Title: Oryza sativa Os01g0763300 (Os01g0763300 protein)

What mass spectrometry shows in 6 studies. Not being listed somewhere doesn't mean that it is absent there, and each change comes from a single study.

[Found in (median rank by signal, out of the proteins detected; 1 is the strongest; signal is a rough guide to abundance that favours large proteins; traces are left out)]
leaf; #940 of 6200 (3 studies, 730 to 1900)
shoot (Oryza sativa with Rhizoctonia solani); #2100 of 4300 (1 study)
seedling; #2400 of 4200 (1 study)
shoot; #2500 of 4300 (1 study)
seed; #3900 of 6000 (1 study)

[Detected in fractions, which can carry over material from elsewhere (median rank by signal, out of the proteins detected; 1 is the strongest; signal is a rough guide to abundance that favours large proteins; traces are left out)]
shoot, extracellular vesicles; #950 of 3900 (1 study)
shoot, extracellular vesicles (Oryza sativa with Rhizoctonia solani); #920 of 3300 (1 study)

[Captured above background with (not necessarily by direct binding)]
pull-downs from native extracts of 2-week-old rice seedlings | pull-down from GPX1-overexpressing line vs wild type | 2.8-fold (n=3)